Title: NUBP1, Cytosolic Fe-S cluster assembly factor NUBP1 in Sus scrofa

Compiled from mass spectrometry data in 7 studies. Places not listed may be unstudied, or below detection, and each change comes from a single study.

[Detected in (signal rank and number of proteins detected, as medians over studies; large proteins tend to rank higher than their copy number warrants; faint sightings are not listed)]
  liver: no. 1800 of 5600 (1 study)
  skeletal muscle: no. 1900 of 3000 (1 study)
  longissimus dorsi muscle: no. 2800 of 5100 (1 study)
  pancreas: no. 3400 of 6900 (1 study)
  left ventricle: no. 3000 of 5000 (1 study)
  pancreatic ductal organoids: no. 4000 of 8300 (1 study)
  lung: no. 3500 of 6100 (1 study)
  left atrium: no. 3200 of 5200 (1 study)
  right atrium: no. 3400 of 5200 (1 study)
  right ventricle: no. 3500 of 5000 (1 study)